# Mettl9 Methyltransferase 9, His-X-His N1(pi)-histidine in Rattus norvegicus

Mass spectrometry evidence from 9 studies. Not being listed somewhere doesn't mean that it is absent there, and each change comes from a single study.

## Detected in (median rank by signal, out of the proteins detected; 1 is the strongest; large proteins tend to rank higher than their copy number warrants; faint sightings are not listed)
cardiomyocytes — rank 2500 of 5500 (1 study)
liver — rank 2700 of 5600 (2 studies, 2100 to 3300)
kidney tubules — rank 3500 of 5900 (1 study)
glomerulus — rank 3600 of 6200 (1 study)
INS-1E cells — rank 4600 of 10000 (1 study)
bone marrow mesenchymal stromal cells — rank 4000 of 7300 (1 study)
kidney — rank 4400 of 7600 (2 studies, 4000 to 4900)
primitive heart tube — rank 4400 of 7100 (1 study)
heart primordium — rank 4400 of 7200 (1 study)

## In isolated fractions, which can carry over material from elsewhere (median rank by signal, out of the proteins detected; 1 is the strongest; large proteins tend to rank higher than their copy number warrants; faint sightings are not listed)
INS-1E cells, membranes — rank 2700 of 9300 (1 study)

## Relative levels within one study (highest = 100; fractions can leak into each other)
fractions of INS-1E cells: membranes 100, nucleus 45, whole 43

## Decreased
membrane-enriched fraction of rat L6 myoblast cell line differentiated into myotubes | 7-day myotubes vs undifferentiated myoblasts | 1.6-fold (n=3)

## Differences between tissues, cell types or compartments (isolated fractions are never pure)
Rattus norvegicus INS-1E cells | membrane fraction vs total lysate | 1.9-fold higher (n=3)